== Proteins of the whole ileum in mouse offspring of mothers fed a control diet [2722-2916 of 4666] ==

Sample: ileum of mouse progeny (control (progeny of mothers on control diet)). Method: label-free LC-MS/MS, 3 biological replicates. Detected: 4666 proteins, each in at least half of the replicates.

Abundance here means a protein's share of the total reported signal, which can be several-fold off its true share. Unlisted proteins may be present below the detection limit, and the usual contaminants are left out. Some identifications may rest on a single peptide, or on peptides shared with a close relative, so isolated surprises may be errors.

- Nudt5 (ADP-sugar pyrophosphatase) [14 ppm]
- Coch (Cochlin) [14 ppm]
- Erh (Enhancer of rudimentary homolog) [14 ppm]
- Nectin2 (Nectin-2) [14 ppm]
- Dnajc5 (DnaJ homolog subfamily C member 5) [14 ppm]
- Mrpl15 (Large ribosomal subunit protein uL15m) [14 ppm]
- Map1s (Microtubule-associated protein 1S) [14 ppm]
- Elp1 (Elongator complex protein 1) [14 ppm]
- Cnbp (CCHC-type zinc finger nucleic acid binding protein) [13 ppm]
- Yy1 (Transcriptional repressor protein YY1) [13 ppm]
- Slc30a1 (Proton-coupled zinc antiporter SLC30A1) [13 ppm]
- Galnt12 (Polypeptide N-acetylgalactosaminyltransferase 12) [13 ppm]
- Gosr2 (Golgi SNAP receptor complex member 2) [13 ppm]
- Lrrc57 (Leucine-rich repeat-containing protein 57) [13 ppm]
- Pspc1 (Paraspeckle component 1) [13 ppm]
- Poldip3 (Polymerase delta-interacting protein 3) [13 ppm]
- Sorbs2 (Sorbin and SH3 domain-containing protein 2) [13 ppm]
- Yipf4 (Protein YIPF4) [13 ppm]
- Sf3b6 (Splicing factor 3B subunit 6) [13 ppm]
- Erlin1 (Erlin-1) [13 ppm]
- Naalad2 (N-acetylated-alpha-linked acidic dipeptidase 2) [13 ppm]
- Timm23 (Mitochondrial import inner membrane translocase subunit Tim23) [13 ppm]
- Synj2bp (Synaptojanin-2-binding protein) [13 ppm]
- Abcb10 (ATP-binding cassette sub-family B member 10, mitochondrial) [13 ppm]
- Man2b2 (Epididymis-specific alpha-mannosidase) [13 ppm]
- Atg3 (Ubiquitin-like-conjugating enzyme ATG3) [13 ppm]
- Acox3 (Peroxisomal acyl-coenzyme A oxidase 3) [13 ppm]
- Mob4 (MOB-like protein phocein) [13 ppm]
- Mtatp6 (ATP synthase F(0) complex subunit a) [13 ppm, detected in 2 of 3]
- Gfm2 (Ribosome-releasing factor 2, mitochondrial) [13 ppm]
- Mrpl18 (Large ribosomal subunit protein uL18m) [13 ppm]
- Yars2 (Tyrosine--tRNA ligase, mitochondrial) [13 ppm]
- Gal3st2 (Galactose-3-O-sulfotransferase 2) [13 ppm]
- Fuca2 (Plasma alpha-L-fucosidase) [13 ppm]
- Mocs1 (Molybdenum cofactor biosynthesis protein 1) [13 ppm]
- Ube3c (Ubiquitin-protein ligase E3C) [13 ppm]
- Abcb8 (Mitochondrial potassium channel ATP-binding subunit) [13 ppm]
- Elac2 (Zinc phosphodiesterase ELAC protein 2) [13 ppm]
- Pold1 (DNA polymerase delta catalytic subunit) [13 ppm]
- Ppp3cb (Serine/threonine-protein phosphatase 2B catalytic subunit beta isoform) [13 ppm]
- Nubp2 (Cytosolic Fe-S cluster assembly factor NUBP2) [13 ppm]
- Man1a1 (Mannosyl-oligosaccharide 1,2-alpha-mannosidase IA) [13 ppm]
- Alg3 (Dol-P-Man:Man(5)GlcNAc(2)-PP-Dol alpha-1,3-mannosyltransferase) [13 ppm]
- Eif2b1 (Translation initiation factor eIF2B subunit alpha) [13 ppm]
- Rab8b (Ras-related protein Rab-8B) [13 ppm]
- Lamb2 (Laminin subunit beta-2) [13 ppm]
- Smarcb1 (SWI/SNF-related matrix-associated actin-dependent regulator of chromatin subfamily B member 1) [13 ppm]
- Gmpr2 (GMP reductase 2) [13 ppm]
- Tbc1d8b (TBC1 domain family member 8B) [13 ppm]
- Pfkfb2 (6-phosphofructo-2-kinase/fructose-2,6-bisphosphatase 2) [13 ppm]
- Rnmt (mRNA cap guanine-N(7) methyltransferase) [13 ppm]
- Nudt7 (Peroxisomal coenzyme A diphosphatase NUDT7) [13 ppm]
- Rela (Transcription factor p65) [13 ppm]
- Zc3h15 (Zinc finger CCCH domain-containing protein 15) [13 ppm]
- Pkn2 (Serine/threonine-protein kinase N2) [13 ppm]
- Tra2a (Transformer-2 protein homolog alpha) [13 ppm]
- P18528 (Ig heavy chain V region 6.96) [13 ppm]
- Ints3 (Integrator complex subunit 3) [13 ppm]
- Nup214 (Nuclear pore complex protein Nup214) [13 ppm]
- Skp1 (S-phase kinase-associated protein 1) [13 ppm]
- Hsd17b7 (3-keto-steroid reductase/17-beta-hydroxysteroid dehydrogenase 7) [13 ppm]
- Hdgfl3 (Hepatoma-derived growth factor-related protein 3) [13 ppm]
- Gatd1 (Glutamine amidotransferase-like class 1 domain-containing protein 1) [13 ppm]
- Dock7 (Dedicator of cytokinesis protein 7) [13 ppm]
- Apaf1 (Apoptotic protease-activating factor 1) [13 ppm]
- Fxr1 (RNA-binding protein FXR1) [13 ppm]
- Ranbp3 (Ran-binding protein 3) [13 ppm]
- Smim11 (Small integral membrane protein 11) [13 ppm]
- Nedd4l (E3 ubiquitin-protein ligase NEDD4-like) [13 ppm]
- Tmem256 (Transmembrane protein 256) [13 ppm]
- Mrpl3 (Large ribosomal subunit protein uL3m) [13 ppm]
- Seh1l (Nucleoporin SEH1) [13 ppm]
- Arih1 (E3 ubiquitin-protein ligase ARIH1) [13 ppm]
- Poglut1 (Protein O-glucosyltransferase 1) [13 ppm]
- Kpna2 (Importin subunit alpha-1) [13 ppm]
- Lig3 (DNA ligase 3) [13 ppm]
- Ptpmt1 (Phosphatidylglycerophosphatase and protein-tyrosine phosphatase 1) [13 ppm]
- P06344 (H-2 class II histocompatibility antigen, A-U beta chain) [12 ppm]
- Hsdl2 (Hydroxysteroid dehydrogenase-like protein 2) [12 ppm]
- Enpp7 (Ectonucleotide pyrophosphatase/phosphodiesterase family member 7) [12 ppm]
- Agpat4 (1-acyl-sn-glycerol-3-phosphate acyltransferase delta) [12 ppm]
- Nmral1 (NmrA-like family domain-containing protein 1) [12 ppm]
- Cstf1 (Cleavage stimulation factor subunit 1) [12 ppm]
- Dars2 (Aspartate--tRNA ligase, mitochondrial) [12 ppm]
- Dock8 (Dedicator of cytokinesis protein 8) [12 ppm]
- Nup62 (Nuclear pore glycoprotein p62) [12 ppm]
- Nckap1l (Nck-associated protein 1-like) [12 ppm]
- Endog (Endonuclease G, mitochondrial) [12 ppm]
- Nelfcd (Negative elongation factor D) [12 ppm]
- Tjp3 (Tight junction protein ZO-3) [12 ppm]
- Clip2 (CAP-Gly domain-containing linker protein 2) [12 ppm]
- Clpx (ATP-dependent clpX-like chaperone, mitochondrial) [12 ppm]
- Ppp1r16a (Protein phosphatase 1 regulatory subunit 16A) [12 ppm]
- Spint2 (Kunitz-type protease inhibitor 2) [12 ppm]
- Cog2 (Conserved oligomeric Golgi complex subunit 2) [12 ppm]
- Mrpl2 (Large ribosomal subunit protein uL2m) [12 ppm]
- Cd63 (CD63 antigen) [12 ppm]
- Plin4 (Perilipin-4) [12 ppm]
- Rps27l (Small ribosomal subunit protein eS27-like) [12 ppm]
- Ndufs6 (NADH dehydrogenase [ubiquinone] iron-sulfur protein 6, mitochondrial) [12 ppm]
- Skt (Sickle tail protein) [12 ppm]
- Carm1 (Histone-arginine methyltransferase CARM1) [12 ppm]
- Grik3 (Glutamate receptor ionotropic, kainate 3) [12 ppm]
- Rfc4 (Replication factor C subunit 4) [12 ppm]
- Ca12 (Carbonic anhydrase 12) [12 ppm]
- Dab1 (Disabled homolog 1) [12 ppm]
- Phpt1 (14 kDa phosphohistidine phosphatase) [12 ppm]
- Bccip (BRCA2 and CDKN1A-interacting protein) [12 ppm]
- Lyz2 (Lysozyme C-2) [12 ppm]
- Exosc5 (Exosome complex component RRP46) [12 ppm]
- Lsm12 (Protein LSM12) [12 ppm]
- Pecr (Peroxisomal trans-2-enoyl-CoA reductase) [12 ppm]
- Cd34 (Hematopoietic progenitor cell antigen CD34) [12 ppm]
- Kiaa2013 (Uncharacterized protein KIAA2013) [12 ppm]
- Hnrnpdl (Heterogeneous nuclear ribonucleoprotein D-like) [12 ppm]
- Lrpap1 (Alpha-2-macroglobulin receptor-associated protein) [12 ppm]
- Mrpl24 (Large ribosomal subunit protein uL24m) [12 ppm]
- Atp6v0c (V-type proton ATPase 16 kDa proteolipid subunit c) [12 ppm]
- Ddx47 (Probable ATP-dependent RNA helicase DDX47) [12 ppm]
- Banf1 (Barrier-to-autointegration factor) [12 ppm]
- Atp9a (Probable phospholipid-transporting ATPase IIA) [12 ppm]
- Dmpk (Myotonin-protein kinase) [12 ppm]
- Acp2 (Lysosomal acid phosphatase) [12 ppm]
- Btn2a2 (Butyrophilin subfamily 2 member A2) [12 ppm]
- Vps53 (Vacuolar protein sorting-associated protein 53 homolog) [12 ppm]
- Nolc1 (Nucleolar and coiled-body phosphoprotein 1) [12 ppm]
- Larp7 (La-related protein 7) [12 ppm]
- Abcb11 (Bile salt export pump) [12 ppm]
- Marveld1 (MARVEL domain-containing protein 1) [12 ppm]
- Exosc2 (Exosome complex component RRP4) [12 ppm]
- Rpe (Ribulose-phosphate 3-epimerase) [12 ppm]
- Ndufaf4 (NADH dehydrogenase [ubiquinone] 1 alpha subcomplex assembly factor 4) [12 ppm]
- Chtop (Chromatin target of PRMT1 protein) [12 ppm]
- Mrpl27 (Large ribosomal subunit protein bL27m) [12 ppm]
- Lactb (Serine beta-lactamase-like protein LACTB, mitochondrial) [12 ppm]
- Cnn2 (Calponin-2) [12 ppm]
- Emc4 (ER membrane protein complex subunit 4) [12 ppm]
- Paox (Peroxisomal N(1)-acetyl-spermine/spermidine oxidase) [12 ppm]
- Gosr1 (Golgi SNAP receptor complex member 1) [12 ppm]
- Arhgap45 (Rho GTPase-activating protein 45) [12 ppm]
- Tmem19 (Transmembrane protein 19) [12 ppm]
- Tns2 (Tensin-2) [12 ppm]
- Lypd8 (Ly6/PLAUR domain-containing protein 8) [12 ppm]
- Nfu1 (NFU1 iron-sulfur cluster scaffold homolog, mitochondrial) [12 ppm]
- Mrrf (Ribosome-recycling factor, mitochondrial) [12 ppm]
- Apip (Methylthioribulose-1-phosphate dehydratase) [12 ppm]
- Pxn (Paxillin) [12 ppm]
- Ilkap (Integrin-linked kinase-associated serine/threonine phosphatase 2C) [12 ppm]
- Nek9 (Serine/threonine-protein kinase Nek9) [12 ppm]
- P2rx4 (P2X purinoceptor 4) [12 ppm]
- Serpinf2 (Alpha-2-antiplasmin) [12 ppm]
- Emc3 (ER membrane protein complex subunit 3) [12 ppm]
- Fcgrt (IgG receptor FcRn large subunit p51) [12 ppm]
- Selenoh (Selenoprotein H) [11 ppm]
- Oxa1l (Mitochondrial inner membrane protein OXA1L) [11 ppm]
- Gdpgp1 (GDP-D-glucose phosphorylase 1) [11 ppm]
- Scamp3 (Secretory carrier-associated membrane protein 3) [11 ppm]
- Ggps1 (Geranylgeranyl pyrophosphate synthase) [11 ppm]
- Sh3bgrl2 (SH3 domain-binding glutamic acid-rich-like protein 2) [11 ppm]
- Mpeg1 (Macrophage-expressed gene 1 protein) [11 ppm]
- Cyp2j6 (Cytochrome P450 2J6) [11 ppm]
- Ccdc6 (Coiled-coil domain-containing protein 6) [11 ppm]
- Tomm34 (Mitochondrial import receptor subunit TOM34) [11 ppm]
- Nucb2 (Nucleobindin-2) [11 ppm]
- Cav2 (Caveolin-2) [11 ppm]
- Txn2 (Thioredoxin, mitochondrial) [11 ppm]
- Xrcc5 (X-ray repair cross-complementing protein 5) [11 ppm]
- Rab22a (Ras-related protein Rab-22A) [11 ppm]
- Cyp20a1 (Cytochrome P450 20A1) [11 ppm]
- Sema4b (Semaphorin-4B) [11 ppm]
- Pbxip1 (Pre-B-cell leukemia transcription factor-interacting protein 1) [11 ppm]
- Tnfaip8l2 (Tumor necrosis factor alpha-induced protein 8-like protein 2) [11 ppm]
- Tmem65 (Transmembrane protein 65) [11 ppm]
- Cpsf1 (Cleavage and polyadenylation specificity factor subunit 1) [11 ppm]
- Ythdf3 (YTH domain-containing family protein 3) [11 ppm]
- Abhd11 (sn-1-specific diacylglycerol lipase ABHD11) [11 ppm]
- Chchd2 (Coiled-coil-helix-coiled-coil-helix domain-containing protein 2) [11 ppm]
- Agpat3 (1-acyl-sn-glycerol-3-phosphate acyltransferase gamma) [11 ppm]
- Pcid2 (PCI domain-containing protein 2) [11 ppm]
- Exoc5 (Exocyst complex component 5) [11 ppm]
- Prkd2 (Serine/threonine-protein kinase D2) [11 ppm]
- Kdsr (3-ketodihydrosphingosine reductase) [11 ppm]
- Fam91a1 (Protein FAM91A1) [11 ppm]
- Aifm2 (Ferroptosis suppressor protein 1) [11 ppm]
- Fnbp1 (Formin-binding protein 1) [11 ppm]
- Prune1 (Exopolyphosphatase PRUNE1) [11 ppm]
- Ppox (Protoporphyrinogen oxidase) [11 ppm]
- Ca9 (Carbonic anhydrase 9) [11 ppm]
- Rad23a (UV excision repair protein RAD23 homolog A) [11 ppm]
- Pecam1 (Platelet endothelial cell adhesion molecule) [11 ppm]
- Slc29a1 (Equilibrative nucleoside transporter 1) [11 ppm]
- Cops8 (COP9 signalosome complex subunit 8) [11 ppm]
- Inpp5b (Type II inositol 1,4,5-trisphosphate 5-phosphatase) [11 ppm]
- Mre11 (Double-strand break repair protein MRE11) [11 ppm]
- Agps (Alkyldihydroxyacetonephosphate synthase, peroxisomal) [11 ppm]